TMA7 (Translation machinery-associated protein 7) in Equus caballus

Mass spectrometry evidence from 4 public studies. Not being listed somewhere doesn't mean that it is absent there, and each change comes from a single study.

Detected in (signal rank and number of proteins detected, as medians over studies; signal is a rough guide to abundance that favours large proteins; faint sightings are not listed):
• left ventricle: #940 of 2700 (1 study)
• right atrium: #1100 of 3000 (1 study)
• left atrium: #1300 of 3100 (1 study)
• articular cartilage: #1400 of 3000 (1 study)
• deep digital flexor tendon: #1700 of 3900 (1 study)
• endometrium: #1400 of 2000 (1 study)
• superficial digital flexor tendon: #2300 of 4600 (1 study)
• common digital extensor tendon: #2600 of 3800 (1 study)

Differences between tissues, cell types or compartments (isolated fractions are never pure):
• Equus caballus; deep digital flexor tendon vs common digital extensor tendon: 1.5× higher (n=19)